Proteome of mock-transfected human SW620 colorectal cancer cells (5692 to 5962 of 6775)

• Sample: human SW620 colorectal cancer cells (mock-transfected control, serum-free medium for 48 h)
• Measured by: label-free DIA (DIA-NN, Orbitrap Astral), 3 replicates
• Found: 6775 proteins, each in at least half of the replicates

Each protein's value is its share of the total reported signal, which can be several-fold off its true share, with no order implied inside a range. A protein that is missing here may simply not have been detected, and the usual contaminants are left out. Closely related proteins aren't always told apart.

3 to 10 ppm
• Alpha/beta hydrolase domain-containing protein 17B (ABHD17B)
• Short-chain specific acyl-CoA dehydrogenase, mitochondrial (ACADS)
• Acetyl-coenzyme A synthetase 2-like, mitochondrial (ACSS1)
• ADAMTS-like protein 2 (ADAMTSL2)
• Adenylate cyclase type 3 (ADCY3)
• Arf-GAP with GTPase, ANK repeat and PH domain-containing protein 1 (AGAP1)
• A-kinase anchor protein 13 (AKAP13)
• Aldo-keto reductase family 1 member C2 (AKR1C2/AKR1C1)
• RAC-alpha serine/threonine-protein kinase (AKT1)
• Cytosolic 10-formyltetrahydrofolate dehydrogenase (ALDH1L1)
• GDP-Man:Man(3)GlcNAc(2)-PP-Dol alpha-1,2-mannosyltransferase (ALG11)
• Alsin (ALS2)
• Amphoterin-induced protein 2 (AMIGO2)
• AMMECR1-like protein (AMMECR1L)
• Ankyrin repeat domain-containing protein 13A (ANKRD13A)
• Ankyrin repeat domain-containing protein 27 (ANKRD27)
• AP-5 complex subunit sigma-1 (AP5S1)
• Rho GTPase-activating protein 39 (ARHGAP39)
• Putative Polycomb group protein ASXL2 (ASXL2)
• Cyclic AMP-dependent transcription factor ATF-7 (ATF7)
• Autophagy-related protein 2 homolog A (ATG2A)
• Atrophin-1 (ATN1)
• Basal cell adhesion molecule (BCAM)
• Branched-chain alpha-ketoacid dehydrogenase kinase (BCKDK)
• Bcl-2-like protein 2 (BCL2L2)
• BLOC-1-related complex subunit 5 (BORCS5)
• BTB/POZ domain-containing protein 1 (BTBD1)
• Butyrophilin subfamily 2 member A1 (BTN2A1)
• Uncharacterized protein C15orf39 (C15orf39)
• Phospholipid transfer protein C2CD2L (C2CD2L)
• Splicing factor Cactin (CACTIN)
• Chromobox protein homolog 1 (CBX1)
• Coiled-coil domain-containing protein 174 (CCDC174)
• Protein Daple (CCDC88C)
• Coiled-coil domain-containing protein 9B (CCDC9B)
• Cyclin-F (CCNF)
• Cyclin-L2 (CCNL2)
• Cdc42 effector protein 4 (CDC42EP4)
• Cyclin-dependent kinase 11A (CDK11A)
• Cyclin-dependent kinase 17 (CDK17)
• Centrosomal protein of 78 kDa (CEP78)
• Charged multivesicular body protein 3 (CHMP3)
• Protein CLEC16A (CLEC16A)
• Metal transporter CNNM4 (CNNM4)
• Dihydropyrimidinase-related protein 1 (CRMP1)
• Very large A-kinase anchor protein (CRYBG3)
• Cleavage stimulation factor subunit 2 (CSTF2)
• Alpha-catulin (CTNNAL1)
• Cytochrome b5 reductase 4 (CYB5R4)
• Cytoplasmic FMR1-interacting protein 2 (CYFIP2)
• Sterol 26-hydroxylase, mitochondrial (CYP27A1)
• DDB1- and CUL4-associated factor 10 (DCAF10)
• DCN1-like protein 4 (DCUN1D4)
• Peroxisomal 2,4-dienoyl-CoA reductase [(3E)-enoyl-CoA-producing] (DECR2)
• DENN domain-containing protein 11 (DENND11)
• Protein DENND6A (DENND6A)
• Dehydrogenase/reductase SDR family member 2, mitochondrial (DHRS2)
• Short-chain dehydrogenase/reductase 3 (DHRS3)
• Putative pre-mRNA-splicing factor ATP-dependent RNA helicase DHX32 (DHX32)
• DIS3-like exonuclease 1 (DIS3L)
• DNA (cytosine-5)-methyltransferase 3A (DNMT3A)
• RNA/RNP complex-1-interacting phosphatase (DUSP11)
• Segment polarity protein dishevelled homolog DVL-1 (DVL1/DVL1P1)
• Dymeclin (DYM)
• Eukaryotic elongation factor 2 kinase (EEF2K)
• ETS homologous factor (EHF)
• ETS-related transcription factor Elf-3 (ELF3)
• Enhancer of polycomb homolog 1 (EPC1)
• DNA repair endonuclease XPF (ERCC4)
• Protein FAM83F (FAM83F)
• FAST kinase domain-containing protein 3, mitochondrial (FASTKD3)
• F-box/LRR-repeat protein 19 (FBXL19)
• F-box only protein 3 (FBXO3)
• F-box only protein 30 (FBXO30)
• F-box only protein 42 (FBXO42)
• Choline/ethanolamine transporter FLVCR1 (FLVCR1)
• Formin-1 (FMN1)
• Gamma-aminobutyric acid receptor-associated protein (GABARAP)
• Polypeptide N-acetylgalactosaminyltransferase 12 (GALNT12)
• FAD-linked sulfhydryl oxidase ALR (GFER)
• GRB10-interacting GYF protein 1 (GIGYF1)
• GMP reductase 1 (GMPR)
• Glycerol-3-phosphate acyltransferase 3 (GPAT3)
• G-protein-signaling modulator 1 (GPSM1)
• GTP-binding protein 2 (GTPBP2)
• PTB domain-containing engulfment adapter protein 1 (GULP1)
• HAUS augmin-like complex subunit 1 (HAUS1)
• Histone deacetylase 8 (HDAC8)
• HEAT repeat-containing protein 6 (HEATR6)
• Hepatocyte growth factor activator serine protease (HGFAC)
• HIRA-interacting protein 3 (HIRIP3)
• Holliday junction recognition protein (HJURP)
• High mobility group protein 20A (HMG20A)
• Hyccin (HYCC1)
• Little elongation complex subunit 1 (ICE1)
• Intraflagellar transport protein 140 homolog (IFT140)
• Chromatin-remodeling ATPase INO80 (INO80)
• Integrator complex subunit 8 (INTS8)
• Integral membrane protein 2B (ITM2B)
• Protein jagged-1 (JAG1)
• Probable JmjC domain-containing histone demethylation protein 2C (JMJD1C)
• 2-oxoglutarate and iron-dependent oxygenase JMJD4 (JMJD4)
• Transcription factor JunD (JUND)
• E3 ubiquitin-protein ligase KCMF1 (KCMF1)
• Lysine-specific demethylase 3A (KDM3A)
• KH domain-containing, RNA-binding, signal transduction-associated protein 3 (KHDRBS3)
• Protein KHNYN (KHNYN)
• Kelch-like protein 9 (KLHL9)
• Laminin subunit alpha-3 (LAMA3)
• Laminin subunit alpha-5 (LAMA5)
• Leukocyte receptor cluster member 9 (LENG9)
• Lipoyl synthase, mitochondrial (LIAS)
• LIM domain-containing protein 1 (LIMD1)
• Protein lin-9 homolog (LIN9)
• Lysophosphatidylcholine acyltransferase 2 (LPCAT2)
• Leucine-rich repeat-containing protein 1 (LRRC1)
• Leucine-rich repeat-containing protein 20 (LRRC20)
• Membrane-associated guanylate kinase, WW and PDZ domain-containing protein 3 (MAGI3)
• Mitogen-activated protein kinase 9 (MAPK9)
• E3 ubiquitin-protein ligase MARCHF6 (MARCHF6)
• Serine/threonine-protein kinase greatwall (MASTL)
• MBT domain-containing protein 1 (MBTD1)
• Methylmalonyl-CoA epimerase, mitochondrial (MCEE)
• Mediator of DNA damage checkpoint protein 1 (MDC1)
• Midkine (MDK)
• E3 ubiquitin-protein ligase MGRN1 (MGRN1)
• E3 ubiquitin-protein ligase MIB1 (MIB1)
• MLX-interacting protein (MLXIP)
• rRNA methyltransferase 1, mitochondrial (MRM1)
• Small ribosomal subunit protein uS17m (MRPS17)
• Male-specific lethal 1 homolog (MSL1)
• Methionyl-tRNA formyltransferase, mitochondrial (MTFMT)
• Mitochondrial fission regulator 1 (MTFR1)
• Methenyltetrahydrofolate synthase domain-containing protein (MTHFSD)
• Mucin-13 (MUC13)
• Structure-specific endonuclease subunit MUS81 (MUS81)
• SOSS complex subunit B2 (NABP1)
• Alpha/beta-tubulin-N-acetyltransferase 9 (NAT9)
• Neuron navigator 1 (NAV1)
• Protein NDRG2 (NDRG2)
• Serine/threonine-protein kinase Nek2 (NEK2)
• Serine/threonine-protein kinase Nek3 (NEK3)
• Neuroepithelial cell-transforming gene 1 protein (NET1)
• Protein Niban 1 (NIBAN1)
• Nuclear receptor subfamily 2 group F member 6 (NR2F6)
• NMDA receptor synaptonuclear signaling and neuronal migration factor (NSMF)
• NAD-capped RNA hydrolase NUDT12 (NUDT12)
• Oxidative stress-responsive serine-rich protein 1 (OSER1)
• PAN2-PAN3 deadenylation complex catalytic subunit PAN2 (PAN2)
• Partitioning defective 3 homolog (PARD3)
• Pre-B-cell leukemia transcription factor 2 (PBX2)
• Pre-B-cell leukemia transcription factor-interacting protein 1 (PBXIP1)
• Poly(rC)-binding protein 4 (PCBP4)
• Pericentrin (PCNT)
• 3',5'-cyclic-AMP phosphodiesterase 4D (PDE4D)
• PDZ and LIM domain protein 4 (PDLIM4)
• Phosphatidylinositol 4-kinase beta (PI4KB)
• Piezo-type mechanosensitive ion channel component 1 (PIEZO1)
• Phosphatidylinositol 3-kinase regulatory subunit beta (PIK3R2)
• Pleckstrin homology domain-containing family J member 1 (PLEKHJ1)
• DNA polymerase kappa (POLK)
• DNA-directed RNA polymerase I subunit RPA43 (POLR1F)
• Proteasome maturation protein (POMP)
• Ribonuclease P protein subunit p20 (POP7)
• POU domain, class 2, transcription factor 1 (POU2F1)
• Protein phosphatase 1 regulatory subunit 14B (PPP1R14B)
• Serine/threonine-protein phosphatase 2B catalytic subunit gamma isoform (PPP3CC)
• Protein phosphatase PTC7 homolog (PPTC7)
• 5'-AMP-activated protein kinase subunit gamma-2 (PRKAG2)
• PRKR-interacting protein 1 (PRKRIP1)
• Protein arginine N-methyltransferase 6 (PRMT6)
• Protein arginine N-methyltransferase 9 (PRMT9)
• Proline-rich protein 12 (PRR12)
• PH and SEC7 domain-containing protein 3 (PSD3)
• Phosphatidylserine synthase 1 (PTDSS1)
• Ras-related protein Rab-17 (RAB17)
• RPA-related protein RADX (RADX)
• Rap1 GTPase-activating protein 2 (RAP1GAP2)
• RB1-inducible coiled-coil protein 1 (RB1CC1)
• Putative ribosome-binding factor A, mitochondrial (RBFA)
• Arginine-glutamic acid dipeptide repeats protein (RERE)
• Regulator of G-protein signaling 14 (RGS14)
• Rhomboid-related protein 4 (RHBDD1)
• Rho-related GTP-binding protein RhoD (RHOD)
• Receptor-interacting serine/threonine-protein kinase 4 (RIPK4)
• RNA ligase 1 (RLIG1)
• E3 ubiquitin-protein ligase NRDP1 (RNF41)
• Renalase (RNLS)
• Inactive tyrosine-protein kinase transmembrane receptor ROR1 (ROR1)
• Ribosome production factor 1 (RPF1)
• Small ribosomal subunit protein eS24 (RPS24)
• Ras-related protein R-Ras (RRAS)
• Radical S-adenosyl methionine domain-containing protein 1, mitochondrial (RSAD1)
• RING finger and SPRY domain-containing protein 1 (RSPRY1)
• RUN and FYVE domain-containing protein 2 (RUFY2)
• Protein S100-A14 (S100A14)
• Histone deacetylase complex subunit SAP30L (SAP30L)
• Syndecan-4 (SDC4)
• SEC14-like protein 1 (SEC14L1)
• Methanethiol oxidase (SELENBP1)
• Scm-like with four MBT domains protein 1 (SFMBT1)
• Vesicle transport protein SFT2C (SFT2D3)
• Small glutamine-rich tetratricopeptide repeat-containing protein beta (SGTB)
• Protein Shroom3 (SHROOM3)
• Serine/threonine-protein kinase SIK3 (SIK3)
• Mitochondrial glutathione transporter SLC25A40 (SLC25A40)
• Long-chain fatty acid transport protein 3 (SLC27A3)
• Sodium-coupled neutral amino acid transporter 7 (SLC38A7)
• Sorting nexin-7 (SNX7)
• SLIT-ROBO Rho GTPase-activating protein 1 (SRGAP1)
• Double-stranded RNA-binding protein Staufen homolog 2 (STAU2)
• Metalloreductase STEAP3 (STEAP3)
• CST complex subunit STN1 (STN1)
• Stonin-2 (STON2)
• Receptor for retinol uptake STRA6 (STRA6)
• Syntaxin-binding protein 4 (STXBP4)
• Transcription factor SPT20 homolog (SUPT20H)
• Transcription initiation factor TFIID subunit 8 (TAF8)
• TRAF family member-associated NF-kappa-B activator (TANK)
• TBC1 domain family member 17 (TBC1D17)
• TBC1 domain family member 8B (TBC1D8B)
• Transcription factor 20 (TCF20)
• V-type proton ATPase 116 kDa subunit a 3 (TCIRG1)
• T-complex protein 11-like protein 1 (TCP11L1)
• Transcription elongation factor, mitochondrial (TEFM)
• TCF3 fusion partner (TFPT)
• Transforming growth factor-beta-induced protein ig-h3 (TGFBI)
• Homeobox protein TGIF1 (TGIF1)
• Transmembrane protein 102 (TMEM102)
• Transmembrane protein 237 (TMEM237)
• Transmembrane protein 248 (TMEM248)
• Membralin (TMEM259)
• Transmembrane protein 50A (TMEM50A)
• Transmembrane protein 51 (TMEM51)
• Transmembrane protein 59 (TMEM59)
• Tumor necrosis factor receptor superfamily member 18 (TNFRSF18)
• Trafficking protein particle complex subunit 10 (TRAPPC10)
• Tripartite motif-containing protein 3 (TRIM3)
• tRNA selenocysteine 1-associated protein 1 (TRNAU1AP)
• Tetratricopeptide repeat protein 13 (TTC13)
• Tetratricopeptide repeat protein 33 (TTC33)
• Tetratricopeptide repeat protein 38 (TTC38)
• Tubulin--tyrosine ligase (TTL)
• Probable tubulin polyglutamylase TTLL2 (TTLL2)
• Alpha-tocopherol transfer protein-like (TTPAL)
• Gamma-tubulin complex component 5 (TUBGCP5)
• Ubiquitin-like protein 7 (UBL7)
• UBX domain-containing protein 4 (UBXN4)
• Protein unc-93 homolog B1 (UNC93B1)
• Ubiquitin carboxyl-terminal hydrolase 32 (USP32)
• Ubiquitin carboxyl-terminal hydrolase 42 (USP42)
• UDP-glucuronic acid decarboxylase 1 (UXS1)
• Transcription cofactor vestigial-like protein 4 (VGLL4)
• Vacuolar protein sorting-associated protein 26B (VPS26B)
• Vacuolar protein sorting-associated protein 41 homolog (VPS41)
• Vacuolar protein sorting-associated protein 54 (VPS54)
• WD repeat-containing protein 35 (WDR35)
• WD repeat-containing protein 62 (WDR62)
• WD repeat domain-containing protein 83 (WDR83)
• WAS/WASL-interacting protein family member 1 (WIPF1)
• DNA repair protein XRCC3 (XRCC3)
• Carbohydrate deacetylase (YDJC)
• Zinc finger and BTB domain-containing protein 10 (ZBTB10)
• Zinc finger and BTB domain-containing protein 38 (ZBTB38)
• Zinc finger CCHC domain-containing protein 7 (ZCCHC7)
• Zinc fingers and homeoboxes protein 1 (ZHX1)
• Zinc finger protein 574 (ZNF574)
• Zinc finger protein 592 (ZNF592)
• Zinc finger protein 629 (ZNF629)
• Zinc finger protein 724 (ZNF724)
• NFX1-type zinc finger-containing protein 1 (ZNFX1)